Title: Macaca mulatta Coronin (CORO1A)

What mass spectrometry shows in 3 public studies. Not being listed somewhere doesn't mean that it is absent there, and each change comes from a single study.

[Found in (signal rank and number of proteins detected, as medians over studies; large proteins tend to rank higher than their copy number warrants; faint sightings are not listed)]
thymus — #65 of 6800 (1 study)
spleen — #64 of 6400 (1 study)
frontal pole — #280 of 6000 (1 study)
superior temporal gyrus — #350 of 6000 (1 study)
supramarginal gyrus — #390 of 6200 (1 study)
ileocecum — #380 of 5300 (1 study)
hippocampus — #440 of 5800 (1 study)
stomach — #570 of 6600 (1 study)
cecum — #590 of 6500 (1 study)
femoral vein — #460 of 3300 (1 study)
lung — #700 of 6200 (1 study)
duodenum — #720 of 5900 (1 study)
hypothalamus — #760 of 6100 (1 study)
entorhinal cortex — #400 of 1300 (1 study)
dorsolateral prefrontal cortex — #410 of 1100 (1 study)
cerebrospinal fluid — #520 of 750 (1 study)
fallopian tube — #1600 of 6400 (1 study)
primary visual cortex — #710 of 1200 (1 study)
skin of back — #1800 of 5300 (1 study)
femoral artery — #1500 of 3500 (1 study)
liver — #2100 of 4900 (1 study)
adrenal gland — #2700 of 7100 (1 study)
thyroid gland — #2400 of 5000 (1 study)
kidney — #2700 of 5900 (1 study)
facial skin — #2100 of 3400 (1 study)
uterus — #2500 of 4800 (1 study)
aortic arch — #2600 of 4800 (1 study)
pituitary gland — #3400 of 7200 (1 study)
carotid artery — #2900 of 4500 (1 study)